Cell division coordinator CpoB (cpoB) in Pseudomonas aeruginosa

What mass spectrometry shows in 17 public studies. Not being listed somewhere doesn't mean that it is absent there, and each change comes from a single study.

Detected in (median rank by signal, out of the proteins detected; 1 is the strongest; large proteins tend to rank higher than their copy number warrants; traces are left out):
- cultured cells | #590 of 2800 (12 studies, middle half 480 to 970)
- intracellular in epithelial cells (Pseudomonas aeruginosa with Homo sapiens) | #1200 of 4200 (1 study)
- cultured cells (Pseudomonas aeruginosa with Pseudomonas phage phiKZ) | #1000 of 3000 (2 studies, 400 to 1600)
- cultured cells (Pseudomonas aeruginosa with Pseudomonas phage WCHPA-P1) | #1900 of 3400 (1 study)

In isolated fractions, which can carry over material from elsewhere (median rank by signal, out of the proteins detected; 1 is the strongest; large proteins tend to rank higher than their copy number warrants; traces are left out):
- cultured cells, soluble fraction | #200 of 2200 (1 study)
- cultured cells, extracellular vesicles | #170 of 1500 (2 studies, 120 to 220)

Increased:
- 10 µM D3 vs DMSO, in Pseudomonas aeruginosa PAO1 cells: 2.2x (n=4)

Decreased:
- oxaborole-resistant mutant 5 vs wild type, in Pseudomonas aeruginosa cultured in LB medium to early stationary phase: 2.1x (n=4)
- oxaborole-resistant mutant 7 vs wild type, in Pseudomonas aeruginosa cultured in LB medium to early stationary phase: 2x (n=4)
- oxaborole-resistant mutant 10 vs wild type, in Pseudomonas aeruginosa cultured in LB medium to early stationary phase: 1.6x (n=4)
- oxaborole-resistant mutant 11 vs wild type, in Pseudomonas aeruginosa cultured in LB medium to early stationary phase: 1.9x (n=4)